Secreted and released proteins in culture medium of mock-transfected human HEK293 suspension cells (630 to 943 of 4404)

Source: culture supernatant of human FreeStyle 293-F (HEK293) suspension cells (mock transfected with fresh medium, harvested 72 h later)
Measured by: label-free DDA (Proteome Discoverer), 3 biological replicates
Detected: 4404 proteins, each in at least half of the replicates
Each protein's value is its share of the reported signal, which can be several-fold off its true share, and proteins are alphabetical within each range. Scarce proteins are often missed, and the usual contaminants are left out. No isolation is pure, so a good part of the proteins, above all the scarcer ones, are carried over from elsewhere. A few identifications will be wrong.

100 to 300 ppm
gene	name	usual_location
ABCE1	ATP-binding cassette sub-family E member 1	cytoplasm and mitochondrion
ABCF1	ATP-binding cassette sub-family F member 1	cytoplasm and nucleus
ACO2	Aconitate hydratase, mitochondrial	
ACP1	Low molecular weight phosphotyrosine protein phosphatase	cytoplasm
ACTR2	Actin-related protein 2	cytoplasm and cytoskeleton
ACTR3	Actin-related protein 3	cytoplasm and cytoskeleton
AGL	Glycogen debranching enzyme	cytoplasm
AHCYL1	S-adenosylhomocysteine hydrolase-like protein 1	endoplasmic reticulum and cytoplasm
AIFM1	Apoptosis-inducing factor 1, mitochondrial	mitochondrion and cytoplasm
AK2	Adenylate kinase 2, mitochondrial	mitochondrion
AKR7A2	Aflatoxin B1 aldehyde reductase member 2	mitochondrion and Golgi
ALCAM	CD166 antigen	cell membrane and cell projection
ALDH2	Aldehyde dehydrogenase, mitochondrial	mitochondrion
ALDH5A1	Succinate-semialdehyde dehydrogenase, mitochondrial	mitochondrion
ALYREF	THO complex subunit 4	nucleus and cytoplasm
AMPD2	AMP deaminase 2	
ANP32B	Acidic leucine-rich nuclear phosphoprotein 32 family member B	nucleus and cytoplasm
ANXA1	Annexin A1	nucleus and cytoplasm
ANXA7	Annexin A7	
AP1G1	AP-1 complex subunit gamma-1	Golgi and cytoplasmic vesicle
AP1M1	AP-1 complex subunit mu-1	Golgi and cytoplasmic vesicle
AP2B1	AP-2 complex subunit beta	cell membrane and membrane
ARMC8	Armadillo repeat-containing protein 8	nucleus and cytoplasm
ARPC2	Actin-related protein 2/3 complex subunit 2	cytoplasm and cytoskeleton
ARPC4	Actin-related protein 2/3 complex subunit 4	cytoplasm and cytoskeleton
ATRN	Attractin	cell membrane and secreted
ATXN10	Ataxin-10	cytoplasm and perinuclear region
ATXN2L	Ataxin-2-like protein	membrane and cytoplasm
B4GALT3	Beta-1,4-galactosyltransferase 3	Golgi
BCLAF1	Bcl-2-associated transcription factor 1	cytoplasm and nucleus
BLVRA	Biliverdin reductase A	cytoplasm and cytosol
BLVRB	Flavin reductase (NADPH)	cytoplasm
BOLA2	BolA-like protein 2	cytoplasm and nucleus
BPNT1	3'(2'),5'-bisphosphate nucleotidase 1	
BSG	Basigin	melanosome and cell membrane
BTF3	Transcription factor BTF3	cytoplasm and nucleus
BTF3L4	Transcription factor BTF3 homolog 4	
BUB3	Mitotic checkpoint protein BUB3	nucleus and chromosome
BZW1	eIF5-mimic protein 2	
C7orf55-LUC7L2	Putative RNA-binding protein Luc7-like 2	
CAB39	Calcium-binding protein 39	cytoplasm
CALD1	Caldesmon	
CALU	Calumenin	endoplasmic reticulum and Golgi
CAPRIN1	Caprin-1	cytoplasm and cytoplasmic ribonucleoprotein granule
CARS1	Cysteine--tRNA ligase, cytoplasmic	cytoplasm
CBX3	Chromobox protein homolog 3	nucleus
CCAR1	Cell division cycle and apoptosis regulator protein 1	cytoplasm and perinuclear region
CCDC124	Coiled-coil domain-containing protein 124	cytoplasm and cytoskeleton
CDHR1	Cadherin-related family member 1	cell membrane
CDK1	Cyclin-dependent kinase 1	nucleus and cytoplasm
CHD4	DNA helicase	
CHST11	Carbohydrate sulfotransferase 11	Golgi
CIAPIN1	Anamorsin	cytoplasm and nucleus
CKAP5	Cytoskeleton-associated protein 5	cytoplasm and cytoskeleton
CLN5	Bis(monoacylglycero)phosphate synthase CLN5	lysosome and membrane
CNBP	CCHC-type zinc finger nucleic acid binding protein	nucleus and cytoplasm
CNDP2	Cytosolic non-specific dipeptidase	cytoplasm
CNN3	Calponin-3	
CNTN1	Contactin-1	cell membrane
COL14A1	Collagen alpha-1(XIV) chain	secreted and extracellular space
COL6A2	Collagen alpha-2(VI) chain	secreted and extracellular space
COPG1	Coatomer subunit gamma-1	cytoplasm and Golgi
COPS2	COP9 signalosome complex subunit 2	cytoplasm and nucleus
COPS3	COP9 signalosome complex subunit 3	cytoplasm and nucleus
COPS6	COP9 signalosome complex subunit 6	
CPD	Carboxypeptidase D	cell membrane
CSRP1	Cysteine and glycine-rich protein 1	nucleus
CTNNA1	Catenin alpha-1	cytoplasm and cytoskeleton
CTNNB1	Catenin beta-1	
CTSL	Procathepsin L	lysosome and apical cell membrane
CTSV	Cathepsin L2	lysosome
CUL1	Cullin-1	
CUL2	Cullin-2	nucleus
CUL3	Cullin-3	nucleus and Golgi
CUL4B	Cullin-4B	
CYFIP1	Cytoplasmic FMR1-interacting protein 1	cytoplasm and perinuclear region
DBNL	Drebrin-like protein	cytoplasm and cytoskeleton
DCHS1	Protocadherin-16	cell membrane
DCTN2	Dynactin subunit 2	cytoplasm and cytoskeleton
DCXR	L-xylulose reductase	membrane
DDT	D-dopachrome decarboxylase	cytoplasm
DDX21	Nucleolar RNA helicase 2	nucleus and nucleolus
DDX42	ATP-dependent RNA helicase DDX42	cytoplasm and nucleus
DDX46	RNA helicase	
DDX6	Probable ATP-dependent RNA helicase DDX6	cytoplasm and p-body
DEK	DEK oncogene (DNA binding), isoform CRA_b	
DFFA	DNA fragmentation factor subunit alpha	cytoplasm
DNAJC7	DnaJ homolog subfamily C member 7	
DNAJC8	DnaJ homolog subfamily C member 8	nucleus
DNM1L	Dynamin-1-like protein	cytoplasm and cytosol
DNM2	Dynamin-2	cytoplasm and cytoskeleton
DPYSL2	Dihydropyrimidinase-related protein 2	
DRG2	Developmentally-regulated GTP-binding protein 2	nucleus and cytoplasm
DTD1	D-aminoacyl-tRNA deacylase 1	nucleus and cytoplasm
DYNC1LI1	Cytoplasmic dynein 1 light intermediate chain 1	cytoplasm and chromosome
ECPAS	Proteasome adapter and scaffold protein ECM29	endoplasmic reticulum and endosome
EHBP1	EH domain-binding protein 1	cytoplasm and membrane
EIF1AX	Eukaryotic translation initiation factor 1A, X-chromosomal	cytoplasm
EIF3D	Eukaryotic translation initiation factor 3 subunit D	cytoplasm
EIF3F	Eukaryotic translation initiation factor 3 subunit F	cytoplasm
EIF3M	Eukaryotic translation initiation factor 3 subunit M	cytoplasm
EIF4A2	Eukaryotic initiation factor 4A-II	
EIF6	Eukaryotic translation initiation factor 6	cytoplasm and nucleus
ELOB	Elongin-B	nucleus
ELOC	Elongin-C	nucleus
EPHA6	Ephrin type-A receptor 6	membrane
ERH	Enhancer of rudimentary homolog	nucleus
FAF1	FAS-associated factor 1	nucleus
FAM20B	Glycosaminoglycan xylosylkinase	Golgi
FARSA	Phenylalanine--tRNA ligase alpha subunit	cytoplasm
FAT1	Protocadherin Fat 1	cell membrane and nucleus
FERMT2	Fermitin family homolog 2	cytoplasm and cell cortex
FKBP10	Peptidyl-prolyl cis-trans isomerase FKBP10	endoplasmic reticulum
FKBP1A	Peptidyl-prolyl cis-trans isomerase FKBP1A	cytoplasm and cytosol
FKBP5	Peptidyl-prolyl cis-trans isomerase FKBP5	cytoplasm and nucleus
FUBP1	Far upstream element-binding protein 1	nucleus
FUCA1	Tissue alpha-L-fucosidase	lysosome
G3BP2	Ras GTPase-activating protein-binding protein 2	cytoplasm and stress granule
GABARAPL2	Gamma-aminobutyric acid receptor-associated protein-like 2	cytoplasmic vesicle and autophagosome
GALNT1	Polypeptide N-acetylgalactosaminyltransferase 1	Golgi and secreted
GAS6	Growth arrest-specific protein 6	secreted
GGCT	Gamma-glutamylcyclotransferase	
GNB1	Guanine nucleotide-binding protein G(I)/G(S)/G(T) subunit beta-1	
GPC3	Glypican-3	cell membrane
HDLBP	High density lipoprotein binding protein (Vigilin), isoform CRA_a	
HMBS	Hydroxymethylbilane synthase	
HMGB3	High mobility group protein B3	nucleus and chromosome
HNRNPF	Heterogeneous nuclear ribonucleoprotein F	nucleus and nucleoplasm
HNRNPM	Heterogeneous nuclear ribonucleoprotein M	nucleus and nucleolus
IDE	Insulin-degrading enzyme	cytoplasm and cytosol
IGF2BP1	Insulin-like growth factor 2 mRNA-binding protein 1	nucleus and cytoplasm
IGFBPL1	Insulin-like growth factor-binding protein-like 1	secreted
IRS4	Insulin receptor substrate 4	cell membrane
ISOC1	Isochorismatase domain-containing protein 1	
KHDRBS1	KH domain-containing, RNA-binding, signal transduction-associated protein 1	nucleus and cytoplasm
KIAA0319L	Dyslexia-associated protein KIAA0319-like protein	
KPNA2	Importin subunit alpha-1	cytoplasm and nucleus
KPNA4	Importin subunit alpha-3	cytoplasm and nucleus
LAMB2	Laminin subunit beta-2	secreted and extracellular space
LMNA	Prelamin-A/C	nucleus and nucleoplasm
LMNB1	Lamin-B1	nucleus
LOXL3	Lysyl oxidase homolog 3	secreted and extracellular space
LRP2	Low-density lipoprotein receptor-related protein 2	apical cell membrane and endosome lumen
LRRC47	Leucine-rich repeat-containing protein 47	
LTBP1	Latent-transforming growth factor beta-binding protein 1	secreted and extracellular space
MACF1	Microtubule-actin cross-linking factor 1, isoforms 1/2/3/5	
MAP1B	Microtubule-associated protein 1B	cytoplasm and cytoskeleton
MAPK1	Mitogen-activated protein kinase 1	cytoplasm and cytoskeleton
MARS1	Methionine--tRNA ligase, cytoplasmic	cytoplasm and cytosol
MAT2B	Methionine adenosyltransferase 2 subunit beta	
MATN3	Matrilin-3	secreted
MATR3	Matrin-3	
METRNL	Meteorin-like protein	secreted
MFAP2	Microfibrillar-associated protein 2	secreted and extracellular space
MGAT1	Alpha-1,3-mannosyl-glycoprotein 2-beta-N-acetylglucosaminyltransferase	Golgi and cytoplasm
MOV10	Helicase MOV-10	cytoplasm and p-body
MRPS27	Small ribosomal subunit protein mS27	cytoplasm and mitochondrion
MSH2	DNA mismatch repair protein Msh2	nucleus and chromosome
MYL12B	Myosin regulatory light chain 12B	
MYL6	Myosin light polypeptide 6	
NAA10	N-alpha-acetyltransferase 10	cytoplasm and nucleus
NAA50	N-alpha-acetyltransferase 50	
NAGLU	Alpha-N-acetylglucosaminidase	lysosome
NANS	N-acetylneuraminate-9-phosphate synthase	
NARS1	Asparagine--tRNA ligase, cytoplasmic	cytoplasm
NECAP1	Adaptin ear-binding coat-associated protein 1	
NEO1	Neogenin	cell membrane
NEU1	Sialidase-1	lysosome and cell membrane
NHLRC2	NHL repeat-containing protein 2	cytoplasm and cytosol
NIT2	Omega-amidase NIT2	cytoplasm
NMT1	Glycylpeptide N-tetradecanoyltransferase 1	cytoplasm and cytosol
NOP56	Nucleolar protein 56	nucleus and nucleolus
NPNT	Nephronectin	
NPTX1	Neuronal pentraxin-1	secreted and cytoplasmic vesicle
NRDC	Nardilysin	mitochondrion and cell projection
NUDT21	Cleavage and polyadenylation specificity factor subunit 5	nucleus and cytoplasm
NUDT5	ADP-sugar pyrophosphatase	
NUMA1	Nuclear mitotic apparatus protein 1	
NUP210	Nuclear pore membrane glycoprotein 210	nucleus and nuclear pore complex
NUP93	Nuclear pore complex protein Nup93	nucleus and nuclear pore complex
OAT	Ornithine aminotransferase, mitochondrial	mitochondrion
OSBP	Oxysterol-binding protein 1	cytoplasm and cytosol
PABPC4	Polyadenylate-binding protein 4	cytoplasm
PACSIN2	Protein kinase C and casein kinase substrate in neurons protein 2	cytoplasm and cytoskeleton
PAFAH1B1	Platelet-activating factor acetylhydrolase IB subunit beta	cytoplasm and cytoskeleton
PCDH20	Protocadherin-20	cell membrane
PCNP	PEST proteolytic signal-containing nuclear protein	nucleus
PDAP1	28 kDa heat- and acid-stable phosphoprotein	
PDCD5	Programmed cell death protein 5	
PDLIM1	PDZ and LIM domain protein 1	cytoplasm and cytoskeleton
PFKL	ATP-dependent 6-phosphofructokinase, liver type	cytoplasm
PFKM	ATP-dependent 6-phosphofructokinase, muscle type	cytoplasm
PFN2	Profilin	
PGP	Glycerol-3-phosphate phosphatase	
PHB1	Prohibitin 1	mitochondrion and nucleus
PIR	Pirin	nucleus and cytoplasm
PLAT	Tissue-type plasminogen activator	secreted and extracellular space
PLOD3	Multifunctional procollagen lysine hydroxylase and glycosyltransferase LH3	rough endoplasmic reticulum and endoplasmic reticulum
PLXDC2	Plexin domain-containing protein 2	membrane
PM20D2	Xaa-Arg dipeptidase	
PPIL1	Peptidyl-prolyl cis-trans isomerase-like 1	nucleus
PPM1F	Protein phosphatase 1F	
PPP1R7	Protein phosphatase 1 regulatory subunit 7	nucleus
PPP5C	Serine/threonine-protein phosphatase	
PRDX5	Peroxiredoxin-5, mitochondrial	mitochondrion and cytoplasm
PRKAR2A	cAMP-dependent protein kinase type II-alpha regulatory subunit	cytoplasm and cell membrane
PRPF19	Pre-mRNA-processing factor 19	nucleus and nucleoplasm
PRPSAP2	Phosphoribosyl pyrophosphate synthase-associated protein 2	
PSIP1	PC4 and SFRS1-interacting protein	nucleus
PSMB7	Proteasome subunit beta type-7	cytoplasm and nucleus
PSMD10	26S proteasome non-ATPase regulatory subunit 10	
PSMD14	26S proteasome non-ATPase regulatory subunit 14	
PSMD8	26S proteasome non-ATPase regulatory subunit 8	
PTGR1	Prostaglandin reductase 1	cytoplasm
PTK7	Inactive tyrosine-protein kinase 7	membrane and cell junction
PTPA	Serine/threonine-protein phosphatase 2A activator	cytoplasm and nucleus
PTPN11	Tyrosine-protein phosphatase non-receptor type 11	cytoplasm and nucleus
PTPRS	Receptor-type tyrosine-protein phosphatase S	cell membrane and cell projection
PTX3	Pentraxin-related protein PTX3	secreted
PYGB	Glycogen phosphorylase, brain form	
RAB7A	Ras-related protein Rab-7a	cytoplasmic vesicle and phagosome membrane
RAD23B	UV excision repair protein RAD23 homolog B	nucleus and cytoplasm
RANBP2	E3 SUMO-protein ligase RanBP2	nucleus and nuclear pore complex
RBBP4	Histone-binding protein RBBP4	nucleus and chromosome
RBM8A	RNA-binding protein 8A	nucleus and cytoplasm
RCC1	Regulator of chromosome condensation	nucleus and chromosome
RPL13	Large ribosomal subunit protein eL13	cytoplasm
RPL15	Large ribosomal subunit protein eL15	cytoplasm
RPL17	60S ribosomal protein L17	
RPL18	60S ribosomal protein L18	
RPL19	Large ribosomal subunit protein eL19	cytoplasm
RPL26L1	Ribosomal protein uL24-like	
RPL27	Large ribosomal subunit protein eL27	cytoplasm and cytosol
RPL28	60S ribosomal protein L28	
RPL29	60S ribosomal protein L29	
RPL3	Large ribosomal subunit protein uL3	nucleus and nucleolus
RPL30	60S ribosomal protein L30	
RPL4	Large ribosomal subunit protein uL4	cytoplasm
RPL8	Large ribosomal subunit protein uL2	cytoplasm
RPN2	Dolichyl-diphosphooligosaccharide--protein glycosyltransferase subunit 2	endoplasmic reticulum
RPS12	Small ribosomal subunit protein eS12	cytoplasm and nucleus
RPS13	Small ribosomal subunit protein uS15	cytoplasm and nucleus
RPS14	40S ribosomal protein S14	
RPS19	Small ribosomal subunit protein eS19	cytoplasm and nucleus
RPS20	Small ribosomal subunit protein uS10	cytoplasm
RPS21	Small ribosomal subunit protein eS21	cytoplasm and cytosol
RPS27	Small ribosomal subunit protein eS27	cytoplasm and nucleus
RPS5	40S ribosomal protein S5	
RPS7	Small ribosomal subunit protein eS7	cytoplasm and cytoskeleton
RPS8	Small ribosomal subunit protein eS8	cytoplasm and membrane
RRM2	Ribonucleoside-diphosphate reductase subunit M2	cytoplasm and nucleus
RTRAF	RNA transcription, translation and transport factor protein	nucleus and cytoplasm
SAFB	Scaffold attachment factor B1	nucleus
SAP18	Histone deacetylase complex subunit SAP18	nucleus and cytoplasm
SBDS	Ribosome maturation protein SBDS	cytoplasm and nucleus
SDHA	Succinate dehydrogenase [ubiquinone] flavoprotein subunit, mitochondrial	mitochondrion
SEC23A	Protein transport protein SEC23	
SEC24C	Protein transport protein Sec24C	cytoplasmic vesicle and copii-coated vesicle membrane
SEC31A	Protein transport protein Sec31A	
SEMA3C	Semaphorin-3C	secreted
SEMA6A	Semaphorin-6A	cell membrane
SERPINB6	Serpin B6	cytoplasm
SERPING1	Plasma protease C1 inhibitor	secreted
SERPINH1	Serpin H1	endoplasmic reticulum
SF1	Splicing factor 1	nucleus
SF3A3	Splicing factor 3A subunit 3	nucleus
SF3B2	Splicing factor 3B subunit 2	nucleus
SHMT2	Serine hydroxymethyltransferase, mitochondrial	mitochondrion and cytoplasm
SLC30A7	Zinc transporter 7	Golgi and cytoplasmic vesicle
SLK	STE20-like serine/threonine-protein kinase	cytoplasm
SMC3	Structural maintenance of chromosomes protein 3	nucleus and chromosome
SNRNP200	U5 small nuclear ribonucleoprotein 200 kDa helicase	nucleus
SNRPA1	U2 small nuclear ribonucleoprotein A'	nucleus
SNRPD2	Small nuclear ribonucleoprotein Sm D2	cytoplasm and cytosol
SNX6	Sorting nexin-6	early endosome and early endosome membrane
SPON1	Spondin-1	secreted and extracellular space
SRPX	Sushi repeat-containing protein SRPX	cell surface
SRSF2	Serine/arginine-rich splicing factor 2	
SULF2	Extracellular sulfatase Sulf-2	endoplasmic reticulum and Golgi
SUPT16H	FACT complex subunit SPT16	nucleus and chromosome
SUPT5H	Transcription elongation factor SPT5	nucleus
SUPT6H	Transcription elongation factor SPT6	nucleus
TBCD	Tubulin-specific chaperone D	
TBCE	Tubulin-specific chaperone E	cytoplasm and cytoskeleton
TBK1	Serine/threonine-protein kinase TBK1	
TFRC	Transferrin receptor protein 1	cell membrane and melanosome
TMA7	Translation machinery-associated protein 7	
TMPO	Lamina-associated polypeptide 2, isoform alpha	nucleus and chromosome
TNPO3	Transportin-3	nucleus and cytoplasm
TRAP1	Heat shock protein 75 kDa, mitochondrial	mitochondrion
TRIM4	E3 ubiquitin-protein ligase TRIM4	cytoplasm
TRIP12	E3 ubiquitin-protein ligase TRIP12	nucleus and nucleoplasm
TRIR	Telomerase RNA component interacting RNase	
TTC13	Tetratricopeptide repeat protein 13	
TUBB4A	Tubulin beta-4A chain	cytoplasm and cytoskeleton
TWF1	Twinfilin-1	cytoplasm and cytoskeleton
TXNDC16	Thioredoxin domain-containing protein 16	secreted and endoplasmic reticulum
UBE2I	SUMO-conjugating enzyme UBC9	nucleus and cytoplasm
UBE2O	(E3-independent) E2 ubiquitin-conjugating enzyme	cytoplasm and nucleus
UBR4	E3 ubiquitin-protein ligase UBR4	cytoplasm and cytoskeleton
UGGT1	UDP-glucose:glycoprotein glucosyltransferase 1	endoplasmic reticulum
UMPS	Uridine 5'-monophosphate synthase	
UPF1	Regulator of nonsense transcripts 1	cytoplasm and p-body
UROD	Uroporphyrinogen decarboxylase	cytoplasm and cytosol
USP7	Ubiquitin carboxyl-terminal hydrolase 7	nucleus and cytoplasm
UXS1	UDP-glucuronic acid decarboxylase 1	Golgi
VAT1	Synaptic vesicle membrane protein VAT-1 homolog	cytoplasm and mitochondrion
VBP1	Prefoldin subunit 3	cytoplasm and nucleus
VPS26A	Vacuolar protein sorting-associated protein 26A	cytoplasm and endosome membrane
VTA1	Chromosome 6 open reading frame 55, isoform CRA_b	
XPNPEP1	Xaa-Pro aminopeptidase 1	cytoplasm and cytosol
XPO5	Exportin-5	nucleus and cytoplasm
XPO7	Exportin-7	cytoplasm and nucleus
ZC3H7B	Zinc finger CCCH domain-containing protein 7B	nucleus